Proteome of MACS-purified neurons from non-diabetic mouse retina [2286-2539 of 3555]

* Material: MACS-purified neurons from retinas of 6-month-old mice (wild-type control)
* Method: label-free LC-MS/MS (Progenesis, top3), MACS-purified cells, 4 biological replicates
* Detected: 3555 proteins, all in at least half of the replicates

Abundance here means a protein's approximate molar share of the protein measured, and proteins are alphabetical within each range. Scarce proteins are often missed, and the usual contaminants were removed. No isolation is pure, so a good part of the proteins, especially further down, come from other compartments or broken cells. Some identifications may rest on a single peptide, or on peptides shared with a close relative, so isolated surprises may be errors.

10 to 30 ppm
Gene	Description
0610007P14RIK	
ARHGAP32	Arhgap32
ATP9A	
BZW1	
CAT	
CDC73	
CNTNAP1	Cntnap1
CPNE5	
DAB2IP	
DSP	
EIF2B4	
FAM118B	Protein FAM118B
FAM57B	
GALNT13	Galnt13
GALNT2	Galnt2
GAPVD1	Gapvd1
KIFAP3	Kifap3
KLC4	
LNP	
MAP1S	
MEST	
MTPAP	Mtpap
NUP155	
PHF21A	
RPP14	
SFT2D3	
SLC44A2	
TPP1	
TXNL4A	
VAMP7	

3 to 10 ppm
Symbol	Name	Organism
1810026J23RIK		
2310035C23RIK		
4930503L19RIK		
ABCA8A		
ABHD6		
ABR		
ACACA	Acaca	
ACOT1		
ACYP2		
ADAM9		
AGAP1		
AGAP3		
AK1		
ALDH1A7		
ALDH4A1		
ALG11		
ANK3		
ANKMY2	Ankmy2	
ANP32B		
ANXA2		
APLP2		
ARMC1		
ASIC1		
B3GALT6	B3galt6	
BC003331		
BC017158	BC017158 protein	Phodopus roborovskii
BCAP29		
BECN1		
BROX		
CAB39L		
CALU		
CAMK2G		
CAPRIN1	Caprin1	
CELF1		
CEP70		
CMPK2		
CRYL1		
CSDE1		
CTNND2	Ctnnd2	
CTPS2		
CYP20A1		
CYP2D12		
DACH1		
DARS2		
DDRGK1	Ddrgk1	
DHCR7		
DNAJB4	Dnajb4	
DNAJC13	Dnajc13	
DPP7		
DYRK1A		
ECHDC1	Echdc1	
ECI3		
EIF2B5		
ELMOD1	Elmod1	
ELP2		
EMC3		
EML2		
EPS15L1		
ERH		
ERI3		
ERLIN1	Erlin1	
EXOC4		
EXOSC7	Exosc7	
FAIM2		
Fam129b	NIBL1 protein	Pedionomus torquatus
FAM45A		
FAM63A		
FAM63B		
FBN1		
FKBP3		
FLAD1		
FMR1		
FXYD6		
FYCO1		
GABPA	Gabpa	
GALK1		
GATB		
GLRA2		
GM8973		
GNA13		
GPR107		
GRM8		
GTF2F1		
GTF3C4		
HDAC6		
HECTD1	Hectd1	
HTRA2		
IGLON5	Iglon5	
IPO4		
IQSEC1	Iqsec1	
ISPD		
JTB		
KCNA4		
KCNAB2	Kcnab2	
KCNJ10		
KDM1A		
KLHL26		
LAP3		
LRP1		
LRRC17		
LRRC24		
LSS		
LUC7L2		
MACF1		
MAN2C1		
MAT2B		
METTL10	Mettl10	
MFGE8		
MFN2		
MMGT1		
MORF4L1		
MORF4L2		
MRPL4		
MRPS17		
MSH2		
MTAP		
MTMR1		
MYEOV2	Myeov2	
MYO1C		
NAA50		
NAAA		
NBEA		
NCSTN	Ncstn	
NDUFAF4	Ndufaf4	
NDUFS5	Ndufs5	
NFASC	Nfasc	
NOP56		
NPC1		
NPEPL1	Npepl1	
NT5M		
NTM		
NUP133		
NUP85		
NUP88		
OCRL		
OGT		
OSBPL9	Osbpl9	
PARN		
PEPD		
PHKA1		
PI4KA		
PKD2L2		
PKLR		
PLA2G7		
PLCB4		
PLCH2		
PLCXD3	Plcxd3	
PLEC		
PLEKHF2	Plekhf2	
PLS1		
PNKP		
POFUT2	Pofut2	
POLR2G		
PPAP2B		
PPP4R2		
PPP6C		
PRPF4		
PRPF40A		
PRPF6		
PSMB3		
PTBP1		
PTCD3		
PTP4A1		
RAB8B		
RAD21		
RALY		
RASA1		
RDH13		
RHOB		
RNF13		
RNF14		
RPA1		
RPL37A		
RPS27L		
RPS6KA1		
RUNDC3A	Rundc3a	
RWDD1		
SARS2		
SEPT9		
SERINC1	Serinc1	
SF3A2		
SIRT5		
SLC1A4		
SLC25A32		
SLC25A44		
SLC25A51		
SLC35A2		
SLC43A2		
SLC44A1		
SLCO4A1		
SMARCA2	Smarca2	
SMARCD1	Smarcd1	
SMUG1		
SPTBN2	Sptbn2	
SRPK2		
STX7		
SUGT1		
SURF1		
SYPL		
SYT9		
TAGLN3	Tagln3	
TARSL2	Tarsl2	
TBC1D10B		
TBL2		
TK2		
TMCC2		
TMED1		
TMEM43		
TONSL	Tonsl	
TRAPPC1	Trappc1	
TRAPPC9	Trappc9	
TUBG2		
UBE2J1		
UBE2O		
UBXN8		
UCK1		
UFC1		
USP46		
VMN1R14		
VPS53		
ZBTB4		
ZDHHC17	Zdhhc17	
ZFML		
ZFP74		